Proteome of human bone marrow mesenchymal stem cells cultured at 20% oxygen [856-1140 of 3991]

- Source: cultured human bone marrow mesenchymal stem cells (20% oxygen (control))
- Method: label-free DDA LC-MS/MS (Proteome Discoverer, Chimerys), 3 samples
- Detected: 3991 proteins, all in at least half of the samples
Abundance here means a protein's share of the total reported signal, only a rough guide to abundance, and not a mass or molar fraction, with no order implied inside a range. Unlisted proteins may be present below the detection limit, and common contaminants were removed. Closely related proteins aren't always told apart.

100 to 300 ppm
ATP-binding cassette sub-family F member 1 (ABCF1); Acetyl-CoA acetyltransferase, cytosolic (ACAT2); Cytosolic acyl coenzyme A thioester hydrolase (ACOT7); Fatty acid CoA ligase Acsl3 (ACSL3); Adenylosuccinate synthetase isozyme 2 (ADSS2); Mitochondrial inner membrane m-AAA protease component AFG3L2 (AFG3L2); S-adenosylhomocysteine hydrolase-like protein 1 (AHCYL1); Aminoacyl tRNA synthase complex-interacting multifunctional protein 1 (AIMP1); GTP:AMP phosphotransferase AK3, mitochondrial (AK3); Delta-1-pyrroline-5-carboxylate dehydrogenase, mitochondrial (ALDH4A1); Acidic leucine-rich nuclear phosphoprotein 32 family member A (ANP32A); Anthrax toxin receptor 2 (ANTXR2); AP-1 complex subunit beta-1 (AP1B1).
AP-3 complex subunit delta-1 (AP3D1); Apolipoprotein L2 (APOL2); Sodium/potassium-transporting ATPase subunit beta-1 (ATP1B1); Breast cancer anti-estrogen resistance protein 1 (BCAR1); Calcyclin-binding protein (CACYBP); Calcium/calmodulin-dependent protein kinase type II subunit delta (CAMK2D); F-actin-capping protein subunit alpha-2 (CAPZA2); PAT complex subunit CCDC47 (CCDC47); Coiled-coil domain-containing protein 80 (CCDC80); CD59 glycoprotein (CD59); Cell migration-inducing and hyaluronan-binding protein (CEMIP); Cytoskeleton-associated protein 5 (CKAP5); CCR4-NOT transcription complex subunit 1 (CNOT1).
COP9 signalosome complex subunit 2 (COPS2); Coatomer subunit zeta-1 (COPZ1); Cytochrome c oxidase subunit 4 isoform 1, mitochondrial (COX4I1); Casein kinase II subunit alpha (CSNK2A1); CTP synthase 1 (CTPS1); Lysosomal protective protein (CTSA); Cullin-2 (CUL2); Nucleolar RNA helicase 2 (DDX21); Probable ATP-dependent RNA helicase DDX6 (DDX6); Desmin (DES); Dihydrolipoyllysine-residue acetyltransferase component of pyruvate dehydrogenase complex, mitochondrial (DLAT); Disks large homolog 1 (DLG1); DnaJ homolog subfamily A member 1 (DNAJA1).
DnaJ homolog subfamily B member 11 (DNAJB11); DnaJ homolog subfamily C member 13 (DNAJC13); DnaJ homolog subfamily C member 3 (DNAJC3); Dynamin-2 (DNM2); Destrin (DSTN); Elongation factor 1-alpha 2 (EEF1A2); Eukaryotic translation initiation factor 2A (EIF2A); Eukaryotic translation initiation factor 3 subunit D (EIF3D); Eukaryotic translation initiation factor 3 subunit G (EIF3G); Eukaryotic translation initiation factor 3 subunit H (EIF3H); Eukaryotic initiation factor 4A-II (EIF4A2); Eukaryotic translation initiation factor 4B (EIF4B); Eukaryotic translation initiation factor 4E (EIF4E).
Eukaryotic translation initiation factor 4 gamma 2 (EIF4G2); Eukaryotic translation initiation factor 4H (EIF4H); Elongin-B (ELOB); Protein enabled homolog (ENAH); Ectonucleotide pyrophosphatase/phosphodiesterase family member 1 (ENPP1); Band 4.1-like protein 2 (EPB41L2); Erlin-2 (ERLIN2); Exosome complex component MTR3 (EXOSC6); Phenylalanine--tRNA ligase alpha subunit (FARSA); F-BAR and double SH3 domains protein 1 (FCHSD1); NADPH:adrenodoxin oxidoreductase, mitochondrial (FDXR); Flap endonuclease 1 (FEN1); Four and a half LIM domains protein 2 (FHL2).
Peptidyl-prolyl cis-trans isomerase FKBP11 (FKBP11); Peptidyl-prolyl cis-trans isomerase FKBP4 (FKBP4); Focadhesin (FOCAD); Ferritin heavy chain (FTH1); Ferritin light chain (FTL); Far upstream element-binding protein 3 (FUBP3); RNA-binding protein FUS (FUS); Glucose-induced degradation protein 8 homolog (GID8); Glutaredoxin-3 (GLRX3); N-acetylglucosamine-6-sulfatase (GNS); Golgin subfamily A member 2 (GOLGA2); Golgin subfamily B member 1 (GOLGB1); Golgi phosphoprotein 3-like (GOLPH3L).
Vesicle transport protein GOT1B (GOLT1B); Golgi reassembly-stacking protein 2 (GORASP2); Glycerol-3-phosphate dehydrogenase, mitochondrial (GPD2); Glutathione S-transferase kappa 1 (GSTK1); Histone H2A.Z (H2AZ1); Heme-binding protein 2 (HEBP2); Hepatocyte growth factor-regulated tyrosine kinase substrate (HGS); 3-hydroxyisobutyrate dehydrogenase, mitochondrial (HIBADH); Huntingtin-interacting protein 1 (HIP1); Heme oxygenase 1 (HMOX1); Heterogeneous nuclear ribonucleoprotein D-like (HNRNPDL); Heterogeneous nuclear ribonucleoprotein F (HNRNPF); Heterogeneous nuclear ribonucleoprotein H3 (HNRNPH3).
3-hydroxyacyl-CoA dehydrogenase type-2 (HSD17B10); Very-long-chain 3-oxoacyl-CoA reductase (HSD17B12); Insulin-like growth factor 2 mRNA-binding protein 2 (IGF2BP2); Insulin-like growth factor-binding protein 3 (IGFBP3); Insulin-like growth factor-binding protein 7 (IGFBP7); Alpha-internexin (INA); Inverted formin-2 (INF2); Importin-4 (IPO4); Integrin alpha-2 (ITGA2); Integrin alpha-5 (ITGA5); Kinesin light chain 1 (KLC1); Keratin, type I cytoskeletal 18 (KRT18); LIM and SH3 domain protein 1 (LASP1).
Mitochondrial proton/calcium exchanger protein (LETM1); Dolichyl-diphosphooligosaccharide--protein glycosyltransferase subunit MAGT1 (MAGT1); Mesencephalic astrocyte-derived neurotrophic factor (MANF); Myristoylated alanine-rich C-kinase substrate (MARCKS); DNA replication licensing factor MCM3 (MCM3); DNA replication licensing factor MCM7 (MCM7); Matrix metalloproteinase-14 (MMP14); Large ribosomal subunit protein uL16m (MRPL16); Large ribosomal subunit protein uL24m (MRPL24); S-methyl-5'-thioadenosine phosphorylase (MTAP); Mitochondrial carrier homolog 2 (MTCH2); Monofunctional C1-tetrahydrofolate synthase, mitochondrial (MTHFD1L); Myb-binding protein 1A (MYBBP1A).
Nascent polypeptide-associated complex subunit alpha, muscle-specific form (NACA); Nucleosome assembly protein 1-like 4 (NAP1L4); Nuclear autoantigenic sperm protein (NASP); Neutral cholesterol ester hydrolase 1 (NCEH1); NADH dehydrogenase [ubiquinone] iron-sulfur protein 3, mitochondrial (NDUFS3); Nectin-2 (NECTIN2); Nucleoside diphosphate kinase A (NME1); 28S rRNA (cytosine(4447)-C(5))-methyltransferase (NOP2); Nuclear protein localization protein 4 homolog (NPLOC4); Nucleobindin-2 (NUCB2); Nuclear migration protein nudC (NUDC); Protein kinase C and casein kinase substrate in neurons protein 2 (PACSIN2); Platelet-activating factor acetylhydrolase IB subunit beta (PAFAH1B1).
Serine/threonine-protein kinase PAK 2 (PAK2); Poly [ADP-ribose] polymerase 1 (PARP1); Pyruvate carboxylase, mitochondrial (PC); Poly(rC)-binding protein 2 (PCBP2); Prenylcysteine oxidase 1 (PCYOX1); Platelet-derived growth factor receptor beta (PDGFRB); Pyruvate dehydrogenase E1 component subunit alpha, somatic form, mitochondrial (PDHA1); Protein disulfide-isomerase A5 (PDIA5); PDZ and LIM domain protein 4 (PDLIM4); Pyridoxal kinase (PDXK); Astrocytic phosphoprotein PEA-15 (PEA15); Phosphoribosylformylglycinamidine synthase (PFAS); Prefoldin subunit 1 (PFDN1).
Prefoldin subunit 2 (PFDN2); 5'-3' exonuclease PLD3 (PLD3); Purine nucleoside phosphorylase (PNP); Peptidyl-prolyl cis-trans isomerase-like 3 (PPIL3); cAMP-dependent protein kinase catalytic subunit alpha (PRKACA); Protein kinase C alpha type (PRKCA); Protein arginine N-methyltransferase 1 (PRMT1); Pre-mRNA-processing factor 19 (PRPF19); Pre-mRNA-processing factor 6 (PRPF6); Proteasome subunit beta type-2 (PSMB2); Proteasome subunit beta type-3 (PSMB3); Proteasome subunit beta type-4 (PSMB4); 26S proteasome non-ATPase regulatory subunit 14 (PSMD14).
26S proteasome non-ATPase regulatory subunit 4 (PSMD4); Tyrosine-protein phosphatase non-receptor type 11 (PTPN11); Glutaminyl-peptide cyclotransferase-like protein (QPCTL); Ras-related protein Rab-18 (RAB18); Rab3 GTPase-activating protein non-catalytic subunit (RAB3GAP2); Ras-related protein Rab-6A (RAB6A); UV excision repair protein RAD23 homolog B (RAD23B); Rap guanine nucleotide exchange factor 2 (RAPGEF2); Rhophilin-2 (RHPN2); Chaperone Ric-8A (RIC8A); Large ribosomal subunit protein eL21 (RPL21); Large ribosomal subunit protein eL24 (RPL24); Large ribosomal subunit protein eL29 (RPL29).
Large ribosomal subunit protein eL34 (RPL34); Ras-related protein R-Ras (RRAS); Ribonucleoside-diphosphate reductase large subunit (RRM1); Protein S100-A11 (S100A11); Protein S100-A13 (S100A13); Sec1 family domain-containing protein 1 (SCFD1); 45 kDa calcium-binding protein (SDF4); Protein transport protein Sec61 subunit alpha isoform 1 (SEC61A1); Sideroflexin-3 (SFXN3); Tricarboxylate transport protein, mitochondrial (SLC25A1); Mitochondrial adenyl nucleotide antiporter SLC25A24 (SLC25A24); SRA stem-loop-interacting RNA-binding protein, mitochondrial (SLIRP); Small nuclear ribonucleoprotein-associated proteins B and B' (SNRPB).
Putative small nuclear ribonucleoprotein G-like protein 15 (SNRPGP15); Sorting nexin-3 (SNX3); Signal peptidase complex subunit 2 (SPCS2); Sequestosome-1 (SQSTM1); Sorcin (SRI); Spermidine synthase (SRM); Signal recognition particle subunit SRP72 (SRP72); Serrate RNA effector molecule homolog (SRRT); Serine/arginine-rich splicing factor 6 (SRSF6); Translocon-associated protein subunit alpha (SSR1); Activated RNA polymerase II transcriptional coactivator p15 (SUB1); Succinate--CoA ligase [ADP-forming] subunit beta, mitochondrial (SUCLA2); TBC1 domain family member 15 (TBC1D15).
Tubulin-specific chaperone E (TBCE); Transducin beta-like protein 2 (TBL2); Very-long-chain enoyl-CoA reductase (TECR); Protein TFG (TFG); Transmembrane emp24 domain-containing protein 5 (TMED5); Voltage-gated monoatomic cation channel TMEM109 (TMEM109); Tropomodulin-3 (TMOD3); Transportin-1 (TNPO1); Toll-interacting protein (TOLLIP); Target of Myb1 membrane trafficking protein (TOM1); Mitochondrial import receptor subunit TOM70 (TOMM70); Transformer-2 protein homolog beta (TRA2B); E3 ubiquitin-protein ligase TRIM56 (TRIM56).
TRIO and F-actin-binding protein (TRIOBP); E3 ubiquitin-protein ligase TRIP12 (TRIP12); Tubulin alpha-4A chain (TUBA4A); Twinfilin-2 (TWF2); Thioredoxin domain-containing protein 12 (TXNDC12); Thioredoxin domain-containing protein 17 (TXNDC17); Thioredoxin-like protein 1 (TXNL1); U2 snRNP-associated SURP motif-containing protein (U2SURP); Uveal autoantigen with coiled-coil domains and ankyrin repeats (UACA); SUMO-activating enzyme subunit 2 (UBA2); Ubiquitin-like modifier-activating enzyme 6 (UBA6); Nucleolar transcription factor 1 (UBTF); UDP-glucose:glycoprotein glucosyltransferase 2 (UGGT2).
Vesicle-associated membrane protein-associated protein A (VAPA); Non-selective voltage-gated ion channel VDAC3 (VDAC3).

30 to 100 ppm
Medium-chain specific acyl-CoA dehydrogenase, mitochondrial (ACADM); Actin, aortic smooth muscle (ACTA2); AP-1 complex subunit mu-1 (AP1M1); ADP-ribosylation factor-like protein 6-interacting protein 1 (ARL6IP1); ATPase family AAA domain-containing protein 3A (ATAD3A); ATP synthase F(0) complex subunit e, mitochondrial (ATP5ME); BRISC and BRCA1-A complex member 2 (BABAM2); Golgi-resident adenosine 3',5'-bisphosphate 3'-phosphatase (BPNT2); Putative lipid scramblase CLPTM1 (CLPTM1); Protein canopy homolog 2 (CNPY2); Catechol O-methyltransferase (COMT); Putative hydrolase DDAH2 (DDAH2); DnaJ homolog subfamily C member 10 (DNAJC10); Dedicator of cytokinesis protein 7 (DOCK7); Dolichol-phosphate mannosyltransferase subunit 1 (DPM1); Eukaryotic translation initiation factor 4 gamma 3 (EIF4G3); Eukaryotic translation initiation factor 5 (EIF5); Peptidyl-prolyl cis-trans isomerase FKBP7 (FKBP7); Gem-associated protein 5 (GEMIN5); Glyoxalase domain-containing protein 4 (GLOD4); Glia maturation factor beta (GMFB).
COP9 signalosome complex subunit 1 (GPS1); General transcription factor II-I (GTF2I); Hepatoma-derived growth factor (HDGF); Importin subunit alpha-7 (KPNA6); Keratin, type II cytoskeletal 7 (KRT7); Laminin subunit beta-2 (LAMB2); Lon protease homolog, mitochondrial (LONP1); Microtubule-associated protein 1 light chain 3 beta 2 (MAP1LC3B2); NAD-dependent malic enzyme, mitochondrial (ME2); Myotrophin (MTPN); Methionine synthase (MTR); Diphosphomevalonate decarboxylase (MVD); MYG1 exonuclease (MYG1); Unconventional myosin-Ie (MYO1E); Nicotinamide phosphoribosyltransferase (NAMPT); Nestin (NES); NudC domain-containing protein 1 (NUDCD1); Cleavage and polyadenylation specificity factor subunit 5 (NUDT21); Dynamin-like GTPase OPA1, mitochondrial (OPA1); Osteoclast-stimulating factor 1 (OSTF1); Protein-L-isoaspartate(D-aspartate) O-methyltransferase (PCMT1).
Protein O-glucosyltransferase 3 (POGLUT3); Proteasome subunit beta type-7 (PSMB7); Paraspeckle component 1 (PSPC1); Inactive tyrosine-protein kinase 7 (PTK7); Tyrosine-protein phosphatase non-receptor type 14 (PTPN14); Rap1 GTPase-GDP dissociation stimulator 1 (RAP1GDS1); Oligoribonuclease, mitochondrial (REXO2); Rho-related GTP-binding protein RhoG (RHOG); SUMO-activating enzyme subunit 1 (SAE1); Signal peptidase complex catalytic subunit SEC11A (SEC11A); Protein transport protein Sec24C (SEC24C); Splicing factor 3A subunit 3 (SF3A3); Spermine synthase (SMS); Serine/arginine-rich splicing factor 10 (SRSF10); Syntaxin-12 (STX12); Surfeit locus protein 4 (SURF4); Nesprin-1 (SYNE1); Transmembrane emp24 domain-containing protein 7 (TMED7); Quinone oxidoreductase PIG3 (TP53I3); Exportin-7 (XPO7).